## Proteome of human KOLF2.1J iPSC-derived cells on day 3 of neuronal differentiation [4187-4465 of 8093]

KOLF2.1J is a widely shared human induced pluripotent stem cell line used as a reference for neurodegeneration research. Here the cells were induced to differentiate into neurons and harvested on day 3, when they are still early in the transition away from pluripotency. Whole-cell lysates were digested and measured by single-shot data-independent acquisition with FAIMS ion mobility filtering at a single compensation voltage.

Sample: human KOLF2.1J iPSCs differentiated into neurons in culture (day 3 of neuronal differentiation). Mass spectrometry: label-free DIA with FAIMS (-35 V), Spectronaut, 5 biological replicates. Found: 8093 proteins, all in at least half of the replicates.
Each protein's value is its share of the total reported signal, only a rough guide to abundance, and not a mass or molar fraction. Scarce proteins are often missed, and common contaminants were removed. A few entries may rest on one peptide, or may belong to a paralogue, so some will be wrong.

* SNRPC [P09234] | 22 ppm
* DNAJC14 [Q6Y2X3] | 22 ppm, seen in 4 of 5
* SPARC [P09486] | 22 ppm
* SRA1 [Q9HD15] | 22 ppm
* ZNF592 [Q92610] | 22 ppm
* MED4 [Q9NPJ6] | 22 ppm
* GRK2 [P25098] | 22 ppm
* RSBN1L [Q6PCB5] | 22 ppm
* RIC8B [Q9NVN3] | 22 ppm
* ADD3 [Q9UEY8] | 22 ppm
* DCP1B [Q8IZD4] | 22 ppm
* TAF6 [P49848] | 22 ppm
* BBX [Q8WY36] | 22 ppm
* ROCK1 [Q13464] | 22 ppm
* PPP4R3B [Q5MIZ7] | 22 ppm
* ATF6 [P18850] | 22 ppm
* HMCES [Q96FZ2] | 22 ppm
* PSMD10 [O75832] | 22 ppm
* BRMS1 [Q9HCU9] | 22 ppm
* WDCP [Q9H6R7] | 22 ppm
* NPEPL1 [Q8NDH3] | 22 ppm
* SRGAP3 [O43295] | 22 ppm
* RTKN [Q9BST9] | 22 ppm
* CHEK2 [O96017] | 22 ppm
* ACTR10 [Q9NZ32] | 22 ppm
* NUDCD2 [Q8WVJ2] | 22 ppm
* DHRS13 [Q6UX07] | 22 ppm
* EGLN1 [Q9GZT9] | 22 ppm
* EP300 [Q09472] | 22 ppm
* ZNF609 [O15014] | 22 ppm
* HMGCR [P04035] | 22 ppm
* CCDC88A [Q3V6T2] | 22 ppm
* RBBP9 [O75884] | 22 ppm
* ZNF8 [P17098] | 22 ppm
* NSUN6 [Q8TEA1] | 22 ppm
* SYNJ1 [O43426] | 22 ppm
* BCL7C [Q8WUZ0] | 22 ppm
* ZEB1 [P37275] | 22 ppm
* MORF4L1 [Q9UBU8] | 22 ppm
* ELAVL4 [P26378] | 22 ppm
* TSC22D2 [O75157] | 22 ppm
* CACTIN [Q8WUQ7] | 22 ppm
* CC2D1A [Q6P1N0] | 22 ppm
* NR2C1 [P13056] | 22 ppm
* STK38L [Q9Y2H1] | 22 ppm
* YWHAG [P61981] | 22 ppm
* REXO2 [Q9Y3B8] | 22 ppm
* WDR75 [Q8IWA0] | 22 ppm
* ARAF [P10398] | 22 ppm
* CBLB [Q13191] | 22 ppm
* FAM184B [Q9ULE4] | 22 ppm
* DOCK9 [Q9BZ29] | 22 ppm
* DMAC2 [Q9NW81] | 22 ppm
* ATG13 [O75143] | 22 ppm
* RXRG [P48443] | 22 ppm
* SLC7A3 [Q8WY07] | 22 ppm
* COG6 [Q9Y2V7] | 22 ppm
* LIG4 [P49917] | 22 ppm
* ZNF292 [O60281] | 22 ppm
* POM121C [A8CG34] | 22 ppm
* PIK3R4 [Q99570] | 22 ppm
* NRAS [P01111] | 22 ppm
* ANKHD1-EIF4EBP3 [H7C0V5] | 22 ppm
* ATR [Q13535] | 22 ppm
* RASA4B/RASA4 [C9J798] | 22 ppm
* XKR7 [Q5GH72] | 22 ppm
* TAMM41 [Q96BW9] | 22 ppm
* C2orf69 [Q8N8R5] | 22 ppm
* PCIF1 [Q9H4Z3] | 22 ppm
* DNAJC3 [Q13217] | 22 ppm
* SPG7 [Q9UQ90] | 22 ppm
* DCP1A [Q9NPI6] | 22 ppm
* ISCA1 [Q9BUE6] | 22 ppm
* SF3A2 [Q15428] | 22 ppm
* CBX8 [Q9HC52] | 22 ppm
* LDAH [Q9H6V9] | 22 ppm
* ARHGEF10 [O15013] | 22 ppm
* SETD2 [Q9BYW2] | 22 ppm
* MAGED4 [Q96JG8] | 22 ppm
* TXNDC12 [O95881] | 22 ppm
* LYST [Q99698] | 22 ppm
* KEAP1 [Q14145] | 22 ppm
* IFT25 [Q9Y547] | 22 ppm
* NUDT9 [Q9BW91] | 22 ppm
* EIF3K [Q9UBQ5] | 22 ppm
* MTG2 [Q9H4K7] | 22 ppm
* RNF31 [Q96EP0] | 22 ppm
* ARMC9 [Q7Z3E5] | 22 ppm
* MTIF2 [P46199] | 22 ppm
* RIMS2 [A0A590UJL1] | 22 ppm
* PCLAF [Q15004] | 22 ppm
* USE1 [Q9NZ43] | 22 ppm
* FBXL20 [Q96IG2] | 22 ppm
* POLA2 [Q14181] | 22 ppm
* SMIM20 [Q8N5G0] | 22 ppm
* EPHB3 [P54753] | 22 ppm
* DNAJB6 [A0A0J9YX62] | 22 ppm
* TRAPPC9 [Q96Q05] | 22 ppm
* OCIAD1 [Q9NX40] | 22 ppm
* CAPNS1 [P04632] | 22 ppm
* RABL3 [Q5HYI8] | 22 ppm
* ATXN2 [Q99700] | 22 ppm
* ZNF770 [Q6IQ21] | 22 ppm
* GLMN [Q92990] | 22 ppm
* CXCL12 [P48061] | 22 ppm
* ZNF423 [Q2M1K9] | 21 ppm
* TENM3 [Q9P273] | 21 ppm
* UCHL3 [P15374] | 21 ppm
* GNAT3 [A8MTJ3] | 21 ppm, seen in 4 of 5
* KIF21A [Q7Z4S6] | 21 ppm
* SPC25 [Q9HBM1] | 21 ppm
* CCDC6 [Q16204] | 21 ppm
* GRM4 [Q14833] | 21 ppm
* UBQLN4 [Q9NRR5] | 21 ppm
* MAEA [Q7L5Y9] | 21 ppm
* GALC [P54803] | 21 ppm
* ERAL1 [O75616] | 21 ppm
* LIMD1 [Q9UGP4] | 21 ppm
* KIAA0930 [Q6ICG6] | 21 ppm
* OVCA2 [Q8WZ82] | 21 ppm
* WBP4 [O75554] | 21 ppm
* ITGA5 [P08648] | 21 ppm
* C1orf198 [Q9H425] | 21 ppm
* TMED5 [Q9Y3A6] | 21 ppm
* SPTY2D1 [Q68D10] | 21 ppm
* LHPP [Q9H008] | 21 ppm
* ZC2HC1A [Q96GY0] | 21 ppm
* LRRC14 [Q15048] | 21 ppm
* TLK2 [Q86UE8] | 21 ppm
* PDK2 [Q15119] | 21 ppm
* STUB1 [Q9UNE7] | 21 ppm
* ORC6 [Q9Y5N6] | 21 ppm
* CRYBG3 [Q68DQ2] | 21 ppm
* RAB35 [Q15286] | 21 ppm
* SRSF12 [Q8WXF0] | 21 ppm
* HMBOX1 [Q6NT76] | 21 ppm
* KIAA1217 [Q5T5P2] | 21 ppm
* ZFTRAF1 [P0DTL6] | 21 ppm
* EIF4ENIF1 [Q9NRA8] | 21 ppm
* MAPK8IP3 [Q9UPT6] | 21 ppm
* LRP1B [Q9NZR2] | 21 ppm
* RIPOR1 [Q6ZS17] | 21 ppm
* HDAC8 [A0A3B3IRI9] | 21 ppm
* ABI1 [Q8IZP0] | 21 ppm
* ASAH1 [Q13510] | 21 ppm
* PEMT [Q9UBM1] | 21 ppm
* INTS11 [Q5TA45] | 21 ppm
* IMPDH1 [P20839] | 21 ppm
* TRIM32 [Q13049] | 21 ppm
* WASH6P [Q9NQA3] | 21 ppm
* FIBP [O43427] | 21 ppm
* VPS72 [Q15906] | 21 ppm
* CEP68 [Q76N32] | 21 ppm
* NFXL1 [Q6ZNB6] | 21 ppm
* XRN1 [Q8IZH2] | 21 ppm
* KDM2A [Q9Y2K7] | 21 ppm
* PAXX [Q9BUH6] | 21 ppm
* ABCC1 [P33527] | 21 ppm
* BUD23 [O43709] | 21 ppm
* UNC119B [A6NIH7] | 21 ppm
* RBM45 [Q8IUH3] | 21 ppm
* RAD18 [Q9NS91] | 21 ppm
* SIPA1L3 [O60292] | 21 ppm
* SEMA6D [Q8NFY4] | 21 ppm
* CCDC106 [Q9BWC9] | 21 ppm
* TRIP10 [W4VSQ9] | 21 ppm
* NUCB1 [Q02818] | 21 ppm
* UBE2V1 [Q13404] | 21 ppm
* AIF1L [Q9BQI0] | 21 ppm
* SEMA6B [Q9H3T3] | 21 ppm
* CALCOCO2 [Q13137] | 21 ppm
* MRPL47 [Q9HD33] | 21 ppm
* GPCPD1 [Q9NPB8] | 21 ppm
* JADE1 [Q6IE81] | 21 ppm
* PREPL [Q4J6C6] | 21 ppm
* NSD1 [Q96L73] | 21 ppm
* IRGQ [Q8WZA9] | 21 ppm
* EXOC6 [Q8TAG9] | 21 ppm
* CNOT10 [Q9H9A5] | 21 ppm
* ACSL1 [P33121] | 21 ppm
* NAXD [Q8IW45] | 21 ppm
* POLR1B [Q9H9Y6] | 21 ppm
* RTTN [Q86VV8] | 21 ppm
* PPP2R5C [Q13362] | 21 ppm
* ARPIN [Q7Z6K5] | 21 ppm
* DYRK1A [Q13627] | 21 ppm
* AURKA [O14965] | 21 ppm
* KIRREL1 [Q96J84] | 21 ppm
* TBCEL [Q5QJ74] | 21 ppm
* TCF25 [Q9BQ70] | 21 ppm
* GINS2 [Q9Y248] | 21 ppm
* MAPRE2 [K7ERD8] | 21 ppm
* RAPGEF2 [Q9Y4G8] | 21 ppm
* DHRS4 [Q9BTZ2] | 21 ppm
* NYNRIN [Q9P2P1] | 21 ppm
* GSDME [O60443] | 21 ppm
* ZNF346 [Q9UL40] | 21 ppm
* PHKB [Q93100] | 21 ppm
* PRKAB1 [Q9Y478] | 21 ppm
* SERPINB6 [P35237] | 21 ppm
* NUDT15 [Q9NV35] | 21 ppm
* WDTC1 [Q8N5D0] | 21 ppm
* TAF9 [Q16594] | 21 ppm
* CHURC1-FNTB [B4DL54] | 21 ppm
* ANLN [Q9NQW6] | 21 ppm
* HSDL2 [Q6YN16] | 21 ppm
* NAA16 [Q6N069] | 21 ppm
* INPP1 [P49441] | 21 ppm
* RAB27A [P51159] | 21 ppm
* LGALS8 [O00214] | 21 ppm
* CCNT1 [O60563] | 21 ppm
* MSL1 [Q68DK7] | 21 ppm
* ZCCHC9 [Q8N567] | 21 ppm
* ACAD10 [Q6JQN1] | 21 ppm
* SDR39U1 [Q9NRG7] | 20 ppm
* PLCXD3 [Q63HM9] | 20 ppm, seen in 4 of 5
* RAP2B [P61225] | 20 ppm
* SPG11 [Q96JI7] | 20 ppm
* ARHGEF12 [Q9NZN5] | 20 ppm
* WARS2 [Q9UGM6] | 20 ppm
* SINHCAF [Q9NP50] | 20 ppm
* NDE1 [Q9NXR1] | 20 ppm
* HSD17B11 [Q8NBQ5] | 20 ppm
* FPGS [Q05932] | 20 ppm
* NDUFB9 [Q9Y6M9] | 20 ppm
* CHPF [Q8IZ52] | 20 ppm
* MGST3 [O14880] | 20 ppm, seen in 4 of 5
* ERO1A [Q96HE7] | 20 ppm
* REPIN1 [Q9BWE0] | 20 ppm
* NGLY1 [Q96IV0] | 20 ppm
* PPFIBP1 [Q86W92] | 20 ppm
* KATNAL1 [Q9BW62] | 20 ppm
* AK6 [Q9Y3D8] | 20 ppm
* MAPKAP1 [Q9BPZ7] | 20 ppm
* ZNF724 [A8MTY0] | 20 ppm
* TFDP2 [Q14188] | 20 ppm
* WDR59 [Q6PJI9] | 20 ppm
* RPL36 [Q9Y3U8] | 20 ppm
* SGF29 [Q96ES7] | 20 ppm
* ZNF281 [Q9Y2X9] | 20 ppm
* DOK1 [Q99704] | 20 ppm
* NADSYN1 [Q6IA69] | 20 ppm
* MLLT3 [P42568] | 20 ppm
* SPAG7 [O75391] | 20 ppm
* SPCS1 [A0A5F9YFS9] | 20 ppm
* SOX9 [P48436] | 20 ppm
* GGA2 [Q9UJY4] | 20 ppm
* SLC25A15 [Q9Y619] | 20 ppm, seen in 4 of 5
* FKRP [Q9H9S5] | 20 ppm
* MBD1 [A0A0A0MS90] | 20 ppm
* TRIM4 [Q9C037] | 20 ppm
* PEX3 [P56589] | 20 ppm
* CCM2 [Q9BSQ5] | 20 ppm
* KAT2A [Q92830] | 20 ppm
* ABCC5 [O15440] | 20 ppm
* MOV10 [Q9HCE1] | 20 ppm
* RNF170 [Q96K19] | 20 ppm
* ZBTB40 [Q9NUA8] | 20 ppm
* ME1 [P48163] | 20 ppm
* SFSWAP [Q12872] | 20 ppm
* MYCBP [Q99417] | 20 ppm
* BRI3 [O95415] | 20 ppm
* ZNF787 [Q6DD87] | 20 ppm
* VGF [O15240] | 20 ppm
* GTPBP6 [O43824] | 20 ppm
* TIGD2 [Q4W5G0] | 20 ppm
* DUS1L [Q6P1R4] | 20 ppm
* TMOD3 [Q9NYL9] | 20 ppm
* PLEKHO1 [Q53GL0] | 20 ppm
* MRPS33 [Q9Y291] | 20 ppm
* RNF123 [Q5XPI4] | 20 ppm
* NCOR1 [O75376] | 20 ppm
* PHYHD1 [Q5SRE7] | 20 ppm
* WWP2 [O00308] | 20 ppm
* CUL4B [Q13620] | 20 ppm
* ATP8A1 [Q9Y2Q0] | 20 ppm
* FBXO11 [Q86XK2] | 20 ppm
* RHBDD2 [Q6NTF9] | 20 ppm
* PTPRS [Q13332] | 20 ppm